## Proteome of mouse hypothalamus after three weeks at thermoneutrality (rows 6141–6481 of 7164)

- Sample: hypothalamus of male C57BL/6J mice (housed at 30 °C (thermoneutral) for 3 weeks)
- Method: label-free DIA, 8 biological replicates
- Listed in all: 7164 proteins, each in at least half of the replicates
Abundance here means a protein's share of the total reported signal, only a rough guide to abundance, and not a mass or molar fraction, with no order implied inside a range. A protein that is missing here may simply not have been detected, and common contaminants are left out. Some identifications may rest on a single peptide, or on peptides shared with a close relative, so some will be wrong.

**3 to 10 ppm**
ATP-binding cassette sub-family D member 2 (Abcd2); Disintegrin and metalloproteinase domain-containing protein 15 (Adam15); Ankyrin repeat domain-containing protein 13A (Ankrd13a); Ankyrin repeat domain-containing protein 40 (Ankrd40); Ankyrin repeat domain-containing protein 63 (Ankrd63); Anoctamin-6 (Ano6); Rho guanine nucleotide exchange factor 40 (Arhgef40); LisH domain-containing protein ARMC9 (Armc9); Neutral ceramidase (Asah2); Phospholipid-transporting ATPase IH (Atp11a); Calcium-binding protein 1 (Cabp1); VWFA and cache domain-containing protein 1 (Cachd1); Calmodulin-lysine N-methyltransferase (Camkmt); Caveolae-associated protein 3 (Cavin3); Coiled-coil domain-containing protein 167 (Ccdc167); Coiled-coil domain-containing protein 85C (Ccdc85c); Coiled-coil domain-containing protein 97 (Ccdc97); Translation initiation factor eIF2 assembly protein (Cdc123); Cdc42 effector protein 2 (Cdc42ep2); Cyclin-dependent kinase 2-associated protein 1 (Cdk2ap1); Protein CEBPZOS (Cebpzos); Chondroadherin-like protein (Chadl); Cytosolic iron-sulfur assembly component 3 (Ciao3); CBY1-interacting BAR domain-containing protein 1 (Cibar1); Chloride intracellular channel protein 5 (Clic5); Metal transporter CNNM4 (Cnnm4); Cordon-bleu protein-like 1 (Cobll1); Collagen alpha-2(VI) chain (Col6a2); Cytochrome c oxidase assembly protein COX16 homolog, mitochondrial (Cox16); Transcriptional repressor CTCF (Ctcf).
Transmembrane ascorbate-dependent reductase CYB561 (Cyb561); DCN1-like protein 5 (Dcun1d5); Epithelial discoidin domain-containing receptor 1 (Ddr1); Peroxisomal 2,4-dienoyl-CoA reductase [(3E)-enoyl-CoA-producing] (Decr2); GATOR1 complex protein DEPDC5 (Depdc5); Diphthine methyltransferase (Dph7); Cytoplasmic dynein 2 light intermediate chain 1 (Dync2li1); Enoyl-CoA hydratase domain-containing protein 3, mitochondrial (Echdc3); Eukaryotic translation initiation factor 1b (Eif1b); Eukaryotic translation initiation factor 4E transporter (Eif4enif1); Endosome/lysosome-associated apoptosis and autophagy regulator 1 (Elapor1); Band 4.1-like protein 4B (Epb41l4b); Protein 4.2 (Epb42); Extended synaptotagmin-3 (Esyt3); Exosome complex component CSL4 (Exosc1); Junctional adhesion molecule A (F11r); Fatty acid 2-hydroxylase (Fa2h); Protein FAM110B (Fam110b); Fatty acyl-CoA reductase 1 (Far1); FYVE, RhoGEF and PH domain-containing protein 4 (Fgd4); Leucine-rich repeat transmembrane protein FLRT1 (Flrt1); Growth arrest-specific protein 2 (Gas2); Glucocorticoid-induced transcript 1 protein (Glcci1); N-acetylglucosamine-1-phosphotransferase subunit gamma (Gnptg); GPALPP motifs-containing protein 1 (Gpalpp1); Glutamate receptor ionotropic, delta-2 (Grid2); Gastrin-releasing peptide (Grp); Beta-glucuronidase (Gusb); E3 ubiquitin-protein ligase HECW1 (Hecw1); HIG1 domain family member 1A, mitochondrial (Higd1a).
Porphobilinogen deaminase (Hmbs); Histidine-rich glycoprotein (Hrg); Histamine H1 receptor (Hrh1); IgE-binding protein (Iap); Interferon-induced protein with tetratricopeptide repeats 3 (Ifit3); Intraflagellar transport protein 27 homolog (Ift27); Immunoglobulin superfamily member 3 (Igsf3); Interleukin-1 receptor-associated kinase 1 (Irak1); Protein IWS1 homolog (Iws1); Bifunctional arginine demethylase and lysyl-hydroxylase JMJD6 (Jmjd6); Junctophilin-4 (Jph4); G protein-activated inward rectifier potassium channel 3 (Kcnj9); ER lumen protein-retaining receptor 2 (Kdelr2); Lysine-specific histone demethylase 1A (Kdm1a); Centrosomal protein kizuna (Kiz); Kelch-like protein 1 (Klhl1); Low-density lipoprotein receptor (Ldlr); Galectin-3 (Lgals3); DISP complex protein LRCH3 (Lrch3); Volume-regulated anion channel subunit LRRC8D (Lrrc8d); Leucine-rich repeat neuronal protein 1 (Lrrn1); Lysosomal-trafficking regulator (Lyst); Macoilin (Maco1); Dual specificity mitogen-activated protein kinase kinase 5 (Map2k5); Myeloid leukemia factor 1 (Mlf1); Monocyte to macrophage differentiation factor 2 (Mmd2); Motile sperm domain-containing protein 2 (Mospd2); Putative helicase MOV-10 (Mov10); Unconventional myosin-Ie (Myo1e); Unconventional myosin-IXa (Myo9a).
Nucleus accumbens-associated protein 2 (Nacc2); Nectin-2 (Nectin2); Sialidase-1 (Neu1); Nuclear factor of activated T-cells 5 (Nfat5); NHL repeat-containing protein 3 (Nhlrc3); Nicolin-1 (Nicn1); MKI67 FHA domain-interacting nucleolar phosphoprotein (Nifk); Nuclear receptor-interacting protein 3 (Nrip3); Nucleotide triphosphate diphosphatase NUDT15 (Nudt15); Peroxisomal coenzyme A diphosphatase NUDT7 (Nudt7); FMR1-interacting protein NUFIP2 (Nufip2); Neuronal tyrosine-phosphorylated phosphoinositide-3-kinase adapter 2 (Nyap2); Oxysterol-binding protein-related protein 5 (Osbpl5); Osteopetrosis-associated transmembrane protein 1 (Ostm1); PAX3- and PAX7-binding protein 1 (Paxbp1); Protein RRP5 homolog (Pdcd11); High affinity 3',5'-cyclic-AMP phosphodiesterase 7A (Pde7a); Peptide deformylase, mitochondrial (Pdf); PDZ and LIM domain protein 2 (Pdlim2); Sister chromatid cohesion protein PDS5 homolog A (Pds5a); Protein pelota homolog (Pelo); GPI-N-acetylgalactosamine transferase PGAP4 (Pgap4); Protein-glucosylgalactosylhydroxylysine glucosidase (Pgghg); 1-phosphatidylinositol 4,5-bisphosphate phosphodiesterase delta-4 (Plcd4); Phospholipase D1 (Pld1); Pleckstrin homology domain-containing family F member 1 (Plekhf1); Perilipin-4 (Plin4); Proteolipid protein 2 (Plp2); Phospholipid transfer protein (Pltp); GDP-fucose protein O-fucosyltransferase 1 (Pofut1).
DNA-directed RNA polymerases I and III subunit RPAC1 (Polr1c); Inositol hexakisphosphate and diphosphoinositol-pentakisphosphate kinase 2 (Ppip5k2); Protein phosphatase Mn(2+)-dependent 1K (Ppm1k); Serine/threonine-protein phosphatase 1 regulatory subunit 10 (Ppp1r10); Serine/threonine-protein phosphatase 2A 55 kDa regulatory subunit B beta isoform (Ppp2r2b); Pre-mRNA-processing factor 39 (Prpf39); Prostaglandin reductase 1 (Ptgr1); Phosphatidylinositol phosphatase PTPRQ (Ptprq); Periodic tryptophan protein 1 homolog (Pwp1); Apoptosis-associated speck-like protein containing a CARD (Pycard); Ras-associating and dilute domain-containing protein (Radil); Retinoic acid-induced protein 1 (Rai1); Ras association domain-containing protein 2 (Rassf2); E3 ubiquitin-protein ligase RBBP6 (Rbbp6); RNA ligase 1 (Rlig1); E3 ubiquitin-protein ligase RING2 (Rnf2); RNA polymerase II-associated protein 1 (Rpap1); Ribosome production factor 2 homolog (Rpf2); Ribose-5-phosphate isomerase (Rpia); Ribonuclease P protein subunit p25-like protein (Rpp25l); Regulation of nuclear pre-mRNA domain-containing protein 2 (Rprd2); Ribosomal protein S6 kinase alpha-4 (Rps6ka4); Retrotransposon-like protein 1 (Rtl1); Protein S100-A9 (S100a9); SANT and BTB domain regulator of class switch recombination (Sanbr); Histone-lysine N-methyltransferase SETD1A (Setd1a); Vesicle transport protein SFT2B (Sft2d2); SAGA-associated factor 29 (Sgf29); SH2 domain-containing adapter protein B (Shb); Signal-induced proliferation-associated 1-like protein 3 (Sipa1l3).
Solute carrier family 25 member 35 (Slc25a35); Solute carrier family 25 member 36 (Slc25a36); Solute carrier family 26 member 6 (Slc26a6); Solute carrier family 35 member F6 (Slc35f6); Sodium- and chloride-dependent transporter XTRP3B (Slc6a20b/Slc6a20a); Sodium-dependent dopamine transporter (Slc6a3); SLIT and NTRK-like protein 3 (Slitrk3); SLIT and NTRK-like protein 4 (Slitrk4); Nonsense-mediated mRNA decay factor SMG9 (Smg9); Cyclic GMP-AMP phosphodiesterase SMPDL3A (Smpdl3a); Protein sprouty homolog 2 (Spry2); Serine palmitoyltransferase 2 (Sptlc2); Serine/threonine-protein kinase 32A (Stk32a); Stathmin-4 (Stmn4); Transcription elongation factor SPT4-A (Supt4h1a/Supt4h1b); TGF-beta-activated kinase 1 and MAP3K7-binding protein 1 (Tab1); Tafazzin (Tafazzin); TBC1 domain family member 20 (Tbc1d20); TBC1 domain family member 9 (Tbc1d9); Transforming growth factor beta-1-induced transcript 1 protein (Tgfb1i1); THO complex subunit 2 (Thoc2); Thyroid hormone receptor alpha (Thra); Delta(14)-sterol reductase TM7SF2 (Tm7sf2); Transmembrane protein 119 (Tmem119); Transmembrane protein 255A (Tmem255a); DGAT1/2-independent enzyme synthesizing storage lipids (Tmem68); Testis-specific serine/threonine-protein kinase 4 (Tssk4); Tetratricopeptide repeat protein 27 (Ttc27); Tyrosine-protein kinase receptor TYRO3 (Tyro3); Protein unc-45 homolog A (Unc45a).
RING finger protein unkempt homolog (Unk); Up-regulator of cell proliferation (Urgcp); Ubiquitin carboxyl-terminal hydrolase 13 (Usp13); Ubiquitin carboxyl-terminal hydrolase 34 (Usp34); WW domain-containing adapter protein with coiled-coil (Wac); WD repeat domain phosphoinositide-interacting protein 1 (Wipi1); Exportin-4 (Xpo4); X-ray repair cross-complementing protein 6 (Xrcc6); Zinc finger CCCH domain-containing protein 11A (Zc3h11a); E3 ubiquitin-protein ligase ZNRF1 (Znrf1).

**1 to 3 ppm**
Protein AAR2 homolog (Aar2); ATP-binding cassette sub-family B member 6 (Abcb6); Acyl-CoA-binding domain-containing protein 7 (Acbd7); Activin receptor type-1B (Acvr1b); Uncharacterized aarF domain-containing protein kinase 5 (Adck5); Transcription factor Gibbin (Ahdc1); Androgen-induced gene 1 protein (Aig1); RNA demethylase ALKBH5 (Alkbh5); Serine/threonine-protein phosphatase 6 regulatory ankyrin repeat subunit B (Ankrd44); AP-4 complex subunit sigma-1 (Ap4s1); Arf-GAP with Rho-GAP domain, ANK repeat and PH domain-containing protein 2 (Arap2); Probable cation-transporting ATPase 13A4 (Atp13a4); Ataxin-1 (Atxn1); Cell death regulator Aven (Aven); Bublin coiled-coil protein (Bbln); CDK5 and ABL1 enzyme substrate 2 (Cables2); N-acetylneuraminate (7)9-O-acetyltransferase (Casd1); Ubiquitin-conjugating enzyme E2 R1 (Cdc34).
Pre-mRNA-processing factor 17 (Cdc40); Cysteine-rich hydrophobic domain-containing protein 1 (Chic1); Contactin-5 (Cntn5/Cntn4); Collectin-12 (Colec12); Centriolar satellite-associated tubulin polyglutamylase complex regulator 1 (Cstpp1); CTTNBP2 N-terminal-like protein (Cttnbp2nl); Cullin-7 (Cul7); Death-associated protein kinase 1 (Dapk1); DET1- and DDB1-associated protein 1 (Dda1); ATP-dependent RNA helicase DDX24 (Ddx24); Death-inducer obliterator 1 (Dido1); Exosome complex exonuclease RRP44 (Dis3); EP300-interacting inhibitor of differentiation 2 (Eid2); Laforin (Epm2a); Exocyst complex component 3-like protein 4 (Exoc3l4); Protein FAM13C (Fam13c); Protein FAM210B, mitochondrial (Fam210b); FAST kinase domain-containing protein 2, mitochondrial (Fastkd2).
F-box/LRR-repeat protein 19 (Fbxl19); F-box/LRR-repeat protein 2 (Fbxl2/Fbxl20); Fibrinogen C domain-containing protein 1 (Fibcd1); Fibronectin type III domain-containing protein 10 (Fndc10); Folate receptor alpha (Folr1); Forkhead box protein K2 (Foxk2); pre-rRNA 2'-O-ribose RNA methyltransferase FTSJ3 (Ftsj3); GDP-fucose protein O-fucosyltransferase 4 (Fut11); Glucose-induced degradation protein 4 homolog (Gid4); Glycosyltransferase 1 domain-containing protein 1 (Glt1d1); Golgi phosphoprotein 3-like (Golph3l/Golph3); RAB6-interacting golgin (Gorab); Golgi reassembly-stacking protein 1 (Gorasp1); G-protein-signaling modulator 3 (Gpsm3); Delphilin (Grid2ip); Guanosine-3',5'-bis(diphosphate) 3'-pyrophosphohydrolase MESH1 (Hddc3); Protein-cysteine N-palmitoyltransferase HHAT-like protein (Hhatl); 5-hydroxytryptamine receptor 7 (Htr7).
Intraflagellar transport protein 52 homolog (Ift52); Integrator complex subunit 6 (Ints6); Kelch repeat and BTB domain-containing protein 3 (Kbtbd3); Potassium voltage-gated channel subfamily A member 5 (Kcna5); G protein-activated inward rectifier potassium channel 2 (Kcnj6); Small conductance calcium-activated potassium channel protein 3 (Kcnn3); BTB/POZ domain-containing protein KCTD6 (Kctd6); Kin of IRRE-like protein 3 (Kirrel3); Kelch domain-containing protein 9 (Klhdc9); Kelch-like protein 11 (Klhl11); Protein KTI12 homolog (Kti12); LIM domain-containing protein 2 (Limd2); Protein LMBR1L (Lmbr1l/Lmbr1); Leucine-rich repeat-containing protein 75A (Lrrc75a); Leucine-zipper-like transcriptional regulator 1 (Lztr1); Mitotic spindle assembly checkpoint protein MAD1 (Mad1l1); MAGE-like protein 2 (Magel2); Glycoprotein endo-alpha-1,2-mannosidase-like protein (Maneal).
Mitogen-activated protein kinase kinase kinase 20 (Map3k20); Mitogen-activated protein kinase kinase kinase 7 (Map3k7); Microtubule-associated serine/threonine-protein kinase 2 (Mast2/Mast4/Mast1); Myc-associated zinc finger protein (Maz); Ubiquitin carboxyl-terminal hydrolase MINDY-3 (Mindy3); Vacuolar fusion protein MON1 homolog B (Mon1b); Metallothionein-1 (Mt1); Myosin-7 (Myh7); Nitric oxide synthase-interacting protein (Nosip); Nuclear respiratory factor 1 (Nrf1); Olfactory marker protein (Omp); Alpha-1-acid glycoprotein 1 (Orm1); PAXIP1-associated glutamate-rich protein 1A (Pagr1a); Membrane progestin receptor beta (Paqr8); Protein polybromo-1 (Pbrm1); Protocadherin alpha-4 (Pcdha4/Pcdha9); Dual specificity calcium/calmodulin-dependent 3',5'-cyclic nucleotide phosphodiesterase 1C (Pde1c); PDZ and LIM domain protein 3 (Pdlim3).
Podoplanin (Pdpn); Peroxisomal ATPase PEX6 (Pex6); Pleckstrin homology domain-containing family M member 2 (Plekhm2); Phospholipid phosphatase 4 (Plpp4); Protein phosphatase 1 regulatory subunit 17 (Ppp1r17); Protein arginine N-methyltransferase 9 (Prmt9); Prostacyclin synthase (Ptgis); Ras-specific guanine nucleotide-releasing factor RalGPS1 (Ralgps1/Ralgps2); Ribonucleoprotein PTB-binding 1 (Raver1); Roquin-2 (Rc3h2/Rc3h1); Rho-related GTP-binding protein RhoE (Rnd3); Reticulon-4 receptor (Rtn4r); Protein SAAL1 (Saal1); Scaffold attachment factor B2 (Safb2); Protein Smaug homolog 1 (Samd4a); Protein Smaug homolog 2 (Samd4b); Selenoprotein P (Selenop); Sentrin-specific protease 8 (Senp8).
Serine hydrolase-like protein (Serhl); Suppressor of IKBKE 1 (Sike1); Signal-induced proliferation-associated protein 1 (Sipa1); Solute carrier family 49 member 4 (Slc49a4); Probable RNA polymerase II nuclear localization protein SLC7A6OS (Slc7a6os); U4/U6.U5 small nuclear ribonucleoprotein 27 kDa protein (Snrnp27); Serine palmitoyltransferase 1 (Sptlc1); SRSF protein kinase 1 (Srpk1); StAR-related lipid transfer protein 5 (Stard5); Syntaxin-5 (Stx5); Synaptotagmin-like protein 2 (Sytl2); SUZ RNA-binding domain-containing (Szrd1); TBC1 domain family member 8B (Tbc1d8b); Tudor domain-containing protein 3 (Tdrd3); TM2 domain-containing protein 2 (Tm2d2); Transmembrane protein 151A (Tmem151a); Transmembrane protein 223 (Tmem223); Transmembrane protein 237 (Tmem237).
Membralin (Tmem259); Transmembrane protein 278 (Tmem278); Protein O-mannosyl-transferase TMTC3 (Tmtc3); Thyrotropin-releasing hormone-degrading ectoenzyme (Trhde); tRNA (guanine(26)-N(2))-dimethyltransferase (Trmt1); Tetraspanin-5 (Tspan5); Tubby-related protein 3 (Tulp3); Ubiquitin-conjugating enzyme E2 E2 (Ube2e2); Serine/threonine-protein kinase ULK3 (Ulk3); Protein unc-119 homolog B (Unc119b); Ubiquitin carboxyl-terminal hydrolase 12 (Usp12); Ubiquitin carboxyl-terminal hydrolase 54 (Usp54); Tubulinyl-Tyr carboxypeptidase 1 (Vash1); Protein N-lysine methyltransferase METTL21D (Vcpkmt); VPS9 domain-containing protein 1 (Vps9d1); Serine/threonine-protein kinase VRK3 (Vrk3); V-set and transmembrane domain-containing protein 2-like protein (Vstm2l); WD repeat, SAM and U-box domain-containing protein 1 (Wdsub1).
Y-box-binding protein 3 (Ybx3); Protein YIPF6 (Yipf6); AN1-type zinc finger protein 6 (Zfand6); Zinc finger protein 37 (Zfp37); Zinc finger MYM-type protein 2 (Zmym2); Protein ZNF365 (Znf365); Zinc finger protein 385A (Znf385a).